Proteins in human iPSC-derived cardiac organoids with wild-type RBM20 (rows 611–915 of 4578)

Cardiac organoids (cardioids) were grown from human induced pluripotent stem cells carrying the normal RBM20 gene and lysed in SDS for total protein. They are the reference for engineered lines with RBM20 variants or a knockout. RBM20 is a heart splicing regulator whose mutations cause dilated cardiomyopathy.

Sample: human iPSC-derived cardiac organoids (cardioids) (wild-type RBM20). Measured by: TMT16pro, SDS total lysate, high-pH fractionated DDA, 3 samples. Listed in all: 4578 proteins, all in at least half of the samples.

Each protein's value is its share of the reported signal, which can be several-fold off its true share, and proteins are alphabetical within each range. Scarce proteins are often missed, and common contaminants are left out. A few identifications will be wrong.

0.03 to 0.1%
ATP-citrate synthase (ACLY) [P53396]; GTP:AMP phosphotransferase AK3, mitochondrial (AK3) [Q9UIJ7]; Aldo-keto reductase family 1 member B1 (AKR1B1) [P15121]; Annexin A7 (ANXA7) [P20073]; AP-1 complex subunit mu-1 (AP1M1) [Q9BXS5]; CD59 glycoprotein (CD59) [P13987]; Collagen alpha-1(XVIII) chain (COL18A1) [P39060]; Cytochrome c oxidase subunit 6C (COX6C) [P09669]; Copine-1 (CPNE1) [Q99829]; Probable serine carboxypeptidase CPVL (CPVL) [Q9H3G5]; Protein disulfide isomerase CRELD1 (CRELD1) [Q96HD1]; DnaJ homolog subfamily B member 11 (DNAJB11) [Q9UBS4]; Endoplasmic reticulum-Golgi intermediate compartment protein 1 (ERGIC1) [Q969X5]; Electron transfer flavoprotein subunit alpha, mitochondrial (ETFA) [P13804].
Fibulin-1 (FBLN1) [P23142]; Golgin subfamily B member 1 (GOLGB1) [Q14789]; Hexokinase-2 (HK2) [P52789]; Laminin subunit alpha-1 (LAMA1) [P25391]; L-lactate dehydrogenase B chain (LDHB) [P07195]; Leucyl-cystinyl aminopeptidase (LNPEP) [Q9UIQ6]; Microtubule-associated protein 4 (MAP4) [P27816]; Cell surface glycoprotein MUC18 (MCAM) [P43121]; LRP chaperone MESD (MESD) [Q14696]; Helicase MOV-10 (MOV10) [Q9HCE1]; Cytochrome c oxidase subunit 2 (MT-CO2) [P00403]; Nuclear autoantigenic sperm protein (NASP) [P49321]; Olfactomedin-like protein 3 (OLFML3) [Q9NRN5]; Pyruvate dehydrogenase E1 component subunit alpha, somatic form, mitochondrial (PDHA1) [P08559].
PDZ and LIM domain protein 5 (PDLIM5) [Q96HC4]; Proteasome subunit alpha type-4 (PSMA4) [P25789]; Proteasome subunit alpha type-6 (PSMA6) [P60900]; Polypyrimidine tract-binding protein 1 (PTBP1) [P26599]; Large ribosomal subunit protein uL13 (RPL13A) [P40429]; Large ribosomal subunit protein eL32 (RPL32) [P62910]; Small ribosomal subunit protein uS7 (RPS5) [P46782]; Sorting and assembly machinery component 50 homolog (SAMM50) [Q9Y512]; Sodium/calcium exchanger 1 (SLC8A1) [P32418]; Signal recognition particle subunit SRP68 (SRP68) [Q9UHB9]; Serrate RNA effector molecule homolog (SRRT) [Q9BXP5]; Stress-induced-phosphoprotein 1 (STIP1) [P31948]; SURP and G-patch domain-containing protein 2 (SUGP2) [Q8IX01]; Voltage-gated monoatomic cation channel TMEM109 (TMEM109) [Q9BVC6].
Triosephosphate isomerase (TPI1) [P60174]; Tropomyosin alpha-3 chain (TPM3) [P06753]; Thioredoxin domain-containing protein 5 (TXNDC5) [Q8NBS9].

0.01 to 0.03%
ATP-binding cassette sub-family D member 3 (ABCD3) [P28288]; Actin-binding LIM protein 1 (ABLIM1) [O14639]; Acetyl-CoA acetyltransferase, mitochondrial (ACAT1) [P24752]; Acyl-coenzyme A thioesterase 1 (ACOT1) [Q86TX2]; Fatty acid CoA ligase Acsl3 (ACSL3) [O95573]; Alpha-centractin (ACTR1A) [P61163]; Actin-related protein 2 (ACTR2) [P61160]; Alcohol dehydrogenase class-3 (ADH5) [P11766]; Inactive ADP-ribosyltransferase ARH2 (ADPRHL1) [Q8NDY3].
Adipocyte enhancer-binding protein 1 (AEBP1) [Q8IUX7]; Aldehyde dehydrogenase, mitochondrial (ALDH2) [P05091]; 4-trimethylaminobutyraldehyde dehydrogenase (ALDH9A1) [P49189]; Anoctamin-6 (ANO6) [Q4KMQ2]; Acidic leucine-rich nuclear phosphoprotein 32 family member A (ANP32A) [P39687]; Serum amyloid P-component (APCS) [P02743]; Rho GDP-dissociation inhibitor 1 (ARHGDIA) [P52565]; Actin-related protein 2/3 complex subunit 2 (ARPC2) [O15144]; Sodium/potassium-transporting ATPase subunit alpha-3 (ATP1A3) [P13637].
ATP synthase F(0) complex subunit g, mitochondrial (ATP5MG) [O75964]; V-type proton ATPase subunit C 1 (ATP6V1C1) [P21283]; BAG family molecular chaperone regulator 2 (BAG2) [O95816]; B-cell receptor-associated protein 29 (BCAP29) [Q9UHQ4]; Calcyclin-binding protein (CACYBP) [Q9HB71]; Caldesmon (CALD1) [Q05682]; Calcium/calmodulin-dependent protein kinase type II subunit delta (CAMK2D) [Q13557]; F-actin-capping protein subunit alpha-1 (CAPZA1) [P52907]; Catalase (CAT) [P04040].
Caveolin-1 (CAV1) [Q03135]; Chromobox protein homolog 5 (CBX5) [P45973]; Cell division control protein 42 homolog (CDC42) [P60953]; Serine/threonine-protein kinase MRCK beta (CDC42BPB) [Q9Y5S2]; Parafibromin (CDC73) [Q6P1J9]; Cadherin-2 (CDH2) [P19022]; Calcium homeostasis endoplasmic reticulum protein (CHERP) [Q8IWX8]; Charged multivesicular body protein 1b (CHMP1B) [Q7LBR1]; Charged multivesicular body protein 2a (CHMP2A) [O43633].
Charged multivesicular body protein 2b (CHMP2B) [Q9UQN3]; CDGSH iron-sulfur domain-containing protein 1 (CISD1) [Q9NZ45]; Creatine kinase M-type (CKM) [P06732]; Claudin-6 (CLDN6) [P56747]; 2',3'-cyclic-nucleotide 3'-phosphodiesterase (CNP) [P09543]; Collagen alpha-2(I) chain (COL1A2) [P08123]; Collagen alpha-1(III) chain (COL3A1) [P02461]; Collagen alpha-1(V) chain (COL5A1) [P20908]; COP9 signalosome complex subunit 2 (COPS2) [P61201].
COP9 signalosome complex subunit 3 (COPS3) [Q9UNS2]; COP9 signalosome complex subunit 4 (COPS4) [Q9BT78]; Carboxypeptidase D (CPD) [O75976]; Carnitine O-palmitoyltransferase 2, mitochondrial (CPT2) [P23786]; Cartilage-associated protein (CRTAP) [O75718]; Transcriptional repressor CTCF (CTCF) [P49711]; Cullin-3 (CUL3) [Q13618]; Cullin-4B (CUL4B) [Q13620]; Cullin-5 (CUL5) [Q93034].
Lanosterol 14-alpha demethylase (CYP51A1) [Q16850]; Drebrin (DBN1) [Q16643]; ATP-dependent RNA helicase DDX18 (DDX18) [Q9NVP1]; 2,4-dienoyl-CoA reductase [(3E)-enoyl-CoA-producing], mitochondrial (DECR1) [Q16698]; H/ACA ribonucleoprotein complex subunit DKC1 (DKC1) [O60832]; DnaJ homolog subfamily C member 11 (DNAJC11) [Q9NVH1]; DnaJ homolog subfamily C member 3 (DNAJC3) [Q13217]; Dynamin-1-like protein (DNM1L) [O00429]; Dipeptidyl peptidase 4 (DPP4) [P27487].
Dihydropyrimidinase-related protein 2 (DPYSL2) [Q16555]; Desmoglein-2 (DSG2) [Q14126]; Cytoplasmic dynein 1 light intermediate chain 1 (DYNC1LI1) [Q9Y6G9]; Cytoplasmic dynein 1 light intermediate chain 2 (DYNC1LI2) [O43237]; Probable rRNA-processing protein EBP2 (EBNA1BP2) [Q99848]; Elongation factor 1-alpha 2 (EEF1A2) [Q05639]; Elongation factor 1-delta (EEF1D) [P29692]; EH domain-containing protein 4 (EHD4) [Q9H223]; Eukaryotic translation initiation factor 1A, Y-chromosomal (EIF1AY) [O14602].
Eukaryotic translation initiation factor 2 subunit 3 (EIF2S3) [P41091]; Eukaryotic translation initiation factor 3 subunit H (EIF3H) [O15372]; Eukaryotic translation initiation factor 3 subunit I (EIF3I) [Q13347]; Eukaryotic translation initiation factor 3 subunit L (EIF3L) [Q9Y262]; Eukaryotic translation initiation factor 5B (EIF5B) [O60841]; Echinoderm microtubule-associated protein-like 4 (EML4) [Q9HC35]; Glutamyl aminopeptidase (ENPEP) [Q07075]; Endoplasmic reticulum metallopeptidase 1 (ERMP1) [Q7Z2K6]; ERO1-like protein alpha (ERO1A) [Q96HE7].
Electron transfer flavoprotein subunit beta (ETFB) [P38117]; Electron transfer flavoprotein-ubiquinone oxidoreductase, mitochondrial (ETFDH) [Q16134]; Junctional adhesion molecule A (F11R) [Q9Y624]; Fatty acid-binding protein, heart (FABP3) [P05413]; FERM, ARHGEF and pleckstrin domain-containing protein 1 (FARP1) [Q9Y4F1]; Phenylalanine--tRNA ligase alpha subunit (FARSA) [Q9Y285]; rRNA 2'-O-methyltransferase fibrillarin (FBL) [P22087]; Peptidyl-prolyl cis-trans isomerase FKBP4 (FKBP4) [Q02790]; Peptidyl-prolyl cis-trans isomerase FKBP9 (FKBP9) [O95302].
RNA-binding protein FXR2 (FXR2) [P51116]; Putative glutamine amidotransferase-like class 1 domain-containing protein 3B, mitochondrial (GATD3B) [A0A0B4J2D5]; Rab GDP dissociation inhibitor beta (GDI2) [P50395]; Cytokine-like nuclear factor N-PAC (GLYR1) [Q49A26]; Guanine nucleotide-binding protein G(I)/G(S)/G(T) subunit beta-1 (GNB1) [P62873]; Golgin subfamily A member 2 (GOLGA2) [Q08379]; GrpE protein homolog 1, mitochondrial (GRPEL1) [Q9HAV7]; Histone H1.1 (H1-1) [Q02539]; Putative histone H2B type 2-C (H2BC20P) [Q6DN03].
Very-long-chain (3R)-3-hydroxyacyl-CoA dehydratase 3 (HACD3) [Q9P035]; Histone deacetylase 2 (HDAC2) [Q92769]; 3-hydroxyisobutyryl-CoA hydrolase, mitochondrial (HIBCH) [Q6NVY1]; Non-histone chromosomal protein HMG-14 (HMGN1) [P05114]; Serine protease HTRA3 (HTRA3) [P83110]; Isoleucine--tRNA ligase, mitochondrial (IARS2) [Q9NSE4]; Isocitrate dehydrogenase [NAD] subunit beta, mitochondrial (IDH3B) [O43837]; Gamma-interferon-inducible protein 16 (IFI16) [Q16666]; Insulin-like growth factor 2 mRNA-binding protein 2 (IGF2BP2) [Q9Y6M1].
2-hydroxyacyl-CoA lyase 2 (ILVBL) [A1L0T0]; Importin-5 (IPO5) [O00410]; Importin-7 (IPO7) [O95373]; Inositol 1,4,5-trisphosphate-gated calcium channel ITPR1 (ITPR1) [Q14643]; Lysine--tRNA ligase (KARS1) [Q15046]; LEM domain-containing protein 2 (LEMD2) [Q8NC56]; VIP36-like protein (LMAN2L) [Q9H0V9]; LIM domain only protein 7 (LMO7) [Q8WWI1]; Lipopolysaccharide-responsive and beige-like anchor protein (LRBA) [P50851].
Alpha-2-macroglobulin receptor-associated protein (LRPAP1) [P30533]; Limbic system-associated membrane protein (LSAMP) [Q13449]; Cation-dependent mannose-6-phosphate receptor (M6PR) [P20645]; m-AAA protease-interacting protein 1, mitochondrial (MAIP1) [Q8WWC4]; Amine oxidase [flavin-containing] B (MAOB) [P27338]; Matrilin-2 (MATN2) [O00339]; Matrix metalloproteinase-14 (MMP14) [P50281]; DNA mismatch repair protein Msh2 (MSH2) [P43246]; Metastasis-associated protein MTA2 (MTA2) [O94776].
Mitochondrial carrier homolog 1 (MTCH1) [Q9NZJ7]; Mitochondrial carrier homolog 2 (MTCH2) [Q9Y6C9]; Monofunctional C1-tetrahydrofolate synthase, mitochondrial (MTHFD1L) [Q6UB35]; Exosome RNA helicase MTR4 (MTREX) [P42285]; Microsomal triglyceride transfer protein large subunit (MTTP) [P55157]; Major vault protein (MVP) [Q14764]; Myb-binding protein 1A (MYBBP1A) [Q9BQG0]; Myosin regulatory light polypeptide 9 (MYL9) [P24844]; Unconventional myosin-XVIIIb (MYO18B) [Q8IUG5].
Nascent polypeptide-associated complex subunit alpha, muscle-specific form (NACA) [E9PAV3]; Nucleosome assembly protein 1-like 4 (NAP1L4) [Q99733]; NADH dehydrogenase [ubiquinone] 1 alpha subcomplex subunit 10, mitochondrial (NDUFA10) [O95299]; NADH dehydrogenase [ubiquinone] 1 beta subcomplex subunit 7 (NDUFB7) [P17568]; NADH dehydrogenase [ubiquinone] iron-sulfur protein 2, mitochondrial (NDUFS2) [O75306]; Protein Niban 2 (NIBAN2) [Q96TA1]; Protein NipSnap homolog 2 (NIPSNAP2) [O75323]; Nucleoside diphosphate kinase, mitochondrial (NME4) [O00746]; 28S rRNA (cytosine(4447)-C(5))-methyltransferase (NOP2) [P46087].
Nucleolar protein 56 (NOP56) [O00567]; Puromycin-sensitive aminopeptidase (NPEPPS) [P55786]; Neuroplastin (NPTN) [Q9Y639]; Nuclear pore membrane glycoprotein 210 (NUP210) [Q8TEM1]; Nuclear pore complex protein Nup98-Nup96 (NUP98) [P52948]; Protein OS-9 (OS9) [Q13438]; Proliferation-associated protein 2G4 (PA2G4) [Q9UQ80]; Polyadenylate-binding protein 4 (PABPC4) [Q13310]; Protein kinase C and casein kinase substrate in neurons protein 2 (PACSIN2) [Q9UNF0].
Platelet-activating factor acetylhydrolase IB subunit beta (PAFAH1B1) [P43034]; Protein polybromo-1 (PBRM1) [Q86U86]; Pyruvate dehydrogenase E1 component subunit beta, mitochondrial (PDHB) [P11177]; Pyruvate dehydrogenase protein X component, mitochondrial (PDHX) [O00330]; Protein disulfide-isomerase A5 (PDIA5) [Q14554]; Platelet endothelial cell adhesion molecule (PECAM1) [P16284]; Serine/threonine-protein phosphatase PGAM5, mitochondrial (PGAM5) [Q96HS1]; PH-interacting protein (PHIP) [Q8WWQ0]; GPI-anchor transamidase component PIGS (PIGS) [Q96S52].
Polyribonucleotide nucleotidyltransferase 1, mitochondrial (PNPT1) [Q8TCS8]; Protein O-glucosyltransferase 2 (POGLUT2) [Q6UW63]; DNA-directed RNA polymerase II subunit RPB2 (POLR2B) [P30876]; Popeye domain-containing protein 1 (POPDC1) [Q8NE79]; Serine/threonine-protein phosphatase PP1-alpha catalytic subunit (PPP1CA) [P62136]; Peroxiredoxin-1 (PRDX1) [Q06830]; cAMP-dependent protein kinase type II-alpha regulatory subunit (PRKAR2A) [P13861]; Pre-mRNA-processing factor 40 homolog A (PRPF40A) [O75400]; Proteasome subunit alpha type-3 (PSMA3) [P25788].
26S proteasome regulatory subunit 6B (PSMC4) [P43686]; 26S proteasome regulatory subunit 10B (PSMC6) [P62333]; Prostaglandin E synthase 2 (PTGES2) [Q9H7Z7]; Inactive tyrosine-protein kinase 7 (PTK7) [Q13308]; Transcriptional activator protein Pur-alpha (PURA) [Q00577]; Transcriptional regulator protein Pur-beta (PURB) [Q96QR8]; Glycogen phosphorylase, muscle form (PYGM) [P11217]; Glutamine--tRNA ligase (QARS1) [P47897]; Ras-related protein Rab-2A (RAB2A) [P61019].
Ras-related protein Rab-6A (RAB6A) [P20340]; Ras-related protein Rap-1A (RAP1A) [P62834]; RNA-binding protein 12B (RBM12B) [Q8IXT5]; Splicing factor 45 (RBM17) [Q96I25]; Pre-mRNA-splicing factor RBM22 (RBM22) [Q9NW64]; Protein RCC2 (RCC2) [Q9P258]; Radixin (RDX) [P35241]; ATP-dependent DNA helicase Q1 (RECQL) [P46063]; GTP-binding protein Rheb (RHEB) [Q15382].
Mitochondrial Rho GTPase 1 (RHOT1) [Q8IXI2]; Large ribosomal subunit protein eL15 (RPL15) [P61313]; Large ribosomal subunit protein uL22 (RPL17) [P18621]; Large ribosomal subunit protein uL15 (RPL27A) [P46776]; Small ribosomal subunit protein uS15 (RPS13) [P62277]; Small ribosomal subunit protein uS11 (RPS14) [P62263]; Small ribosomal subunit protein eS17 (RPS17) [P08708]; Small ribosomal subunit protein uS10 (RPS20) [P60866]; Small ribosomal subunit protein uS12 (RPS23) [P62266].
U3 small nucleolar RNA-interacting protein 2 (RRP9) [O43818]; Remodeling and spacing factor 1 (RSF1) [Q96T23]; RNA-splicing ligase RtcB homolog (RTCB) [Q9Y3I0]; RuvB-like 1 (RUVBL1) [Q9Y265]; Phosphatidylinositol-3-phosphatase SAC1 (SACM1L) [Q9NTJ5]; Saccharopine dehydrogenase-like oxidoreductase (SCCPDH) [Q8NBX0]; Signal peptidase complex catalytic subunit SEC11A (SEC11A) [P67812]; Protein SEC13 homolog (SEC13) [P55735]; Protein transport protein Sec23A (SEC23A) [Q15436].
Protein transport protein Sec24C (SEC24C) [P53992]; Protein transport protein Sec24D (SEC24D) [O94855]; Protein transport protein Sec61 subunit alpha isoform 1 (SEC61A1) [P61619]; Protein transport protein Sec61 subunit beta (SEC61B) [P60468]; Glia-derived nexin (SERPINE2) [P07093]; Splicing factor 3A subunit 1 (SF3A1) [Q15459]; Splicing factor 3A subunit 3 (SF3A3) [Q12874]; Sideroflexin-1 (SFXN1) [Q9H9B4]; Monocarboxylate transporter 1 (SLC16A1) [P53985].
Mitochondrial carnitine/acylcarnitine carrier protein (SLC25A20) [O43772]; ADP/ATP translocase 3 (SLC25A6) [P12236]; Amino acid transporter heavy chain SLC3A2 (SLC3A2) [P08195]; Sarcolemmal membrane-associated protein (SLMAP) [Q14BN4]; SAFB-like transcription modulator (SLTM) [Q9NWH9]; SWI/SNF complex subunit SMARCC1 (SMARCC1) [Q92922]; WD40 repeat-containing protein SMU1 (SMU1) [Q2TAY7]; Histone-lysine N-methyltransferase SMYD1 (SMYD1) [Q8NB12]; U5 small nuclear ribonucleoprotein 40 kDa protein (SNRNP40) [Q96DI7].
U1 small nuclear ribonucleoprotein 70 kDa (SNRNP70) [P08621]; U1 small nuclear ribonucleoprotein A (SNRPA) [P09012]; Small nuclear ribonucleoprotein-associated proteins B and B' (SNRPB) [P14678]; Small nuclear ribonucleoprotein Sm D2 (SNRPD2) [P62316]; SNW domain-containing protein 1 (SNW1) [Q13573]; Sorting nexin-2 (SNX2) [O60749]; Superoxide dismutase [Mn], mitochondrial (SOD2) [P04179]; Protein SON (SON) [P18583]; Signal peptidase complex subunit 3 (SPCS3) [P61009].
Spectrin beta chain, erythrocytic (SPTB) [P11277]; Signal recognition particle subunit SRP54 (SRP54) [P61011]; Stomatin-like protein 2, mitochondrial (STOML2) [Q9UJZ1]; SUN domain-containing protein 1 (SUN1) [O94901]; Transducin beta-like protein 2 (TBL2) [Q9Y4P3]; Treacle protein (TCOF1) [Q13428]; THO complex subunit 2 (THOC2) [Q8NI27]; Mitochondrial import inner membrane translocase subunit TIM44 (TIMM44) [O43615]; Tight junction protein 1 (TJP1) [Q07157].
Tight junction protein 2 (TJP2) [Q9UDY2]; Transmembrane 9 superfamily member 3 (TM9SF3) [Q9HD45]; Transmembrane 9 superfamily member 4 (TM9SF4) [Q92544]; Lamina-associated polypeptide 2, isoform alpha (TMPO) [P42166]; Protein O-mannosyl-transferase TMTC3 (TMTC3) [Q6ZXV5]; Torsin-1A-interacting protein 1 (TOR1AIP1) [Q5JTV8]; Transformer-2 protein homolog alpha (TRA2A) [Q13595]; Splicing factor U2AF 65 kDa subunit (U2AF2) [P26368]; U2 snRNP-associated SURP motif-containing protein (U2SURP) [O15042].
Uveal autoantigen with coiled-coil domains and ankyrin repeats (UACA) [Q9BZF9]; Ubiquitin carboxyl-terminal hydrolase 5 (USP5) [P45974]; Protein wntless homolog (WLS) [Q5T9L3]; Exportin-1 (XPO1) [O14980]; Exportin-7 (XPO7) [Q9UIA9]; YLP motif-containing protein 1 (YLPM1) [P49750]; ATP-dependent zinc metalloprotease YME1L1 (YME1L1) [Q96TA2]; CAAX prenyl protease 1 homolog (ZMPSTE24) [O75844].